**ARSB – Arylsulfatase B, Sus scrofa**

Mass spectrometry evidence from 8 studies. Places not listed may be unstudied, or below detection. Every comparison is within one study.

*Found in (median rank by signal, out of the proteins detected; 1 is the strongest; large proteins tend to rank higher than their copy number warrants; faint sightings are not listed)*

  kidney; no. 960 of 3300 (1 study)
  caudate nucleus; no. 1400 of 5100 (1 study)
  cerebral cortex; no. 1500 of 4600 (1 study)
  pancreas; no. 4000 of 6900 (1 study)
  liver; no. 3700 of 5600 (1 study)
  pituitary gland; no. 4000 of 6400 (1 study)
  pancreatic ductal organoids; no. 5200 of 8300 (1 study)

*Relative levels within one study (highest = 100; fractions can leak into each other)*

  distal colon 100, proximal colon 80, jejunum 43

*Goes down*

  6 months vs 0 months old, small-body Lijiang pigs [longissimus dorsi muscle of small-body Lijiang pigs]: 3.9× (n=3)

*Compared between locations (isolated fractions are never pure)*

  jejunum vs proximal colon [gastrointestinal mucus of adult pig]: 1.7× lower (n=3)